# Vitis vinifera VITISV_008818 protein-disulfide reductase

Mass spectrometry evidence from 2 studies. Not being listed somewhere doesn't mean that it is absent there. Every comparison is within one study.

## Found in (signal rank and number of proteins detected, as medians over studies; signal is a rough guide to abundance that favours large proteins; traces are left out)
• berry skin (Vitis vinifera with Vitis berlandieri with Vitis riparia) | #57 of 1000 (1 study)
• berry skin | #75 of 1000 (1 study)
• young leaf (Vitis vinifera with Grapevine red blotch virus) | #150 of 2400 (1 study)
• young leaf | #180 of 2400 (1 study)
• leaf petiole (Vitis vinifera with Grapevine red blotch virus) | #270 of 4000 (1 study)
• leaf petiole | #310 of 3900 (1 study)
• leaf (Vitis vinifera with Grapevine red blotch virus) | #610 of 3000 (1 study)
• leaf | #970 of 2900 (1 study)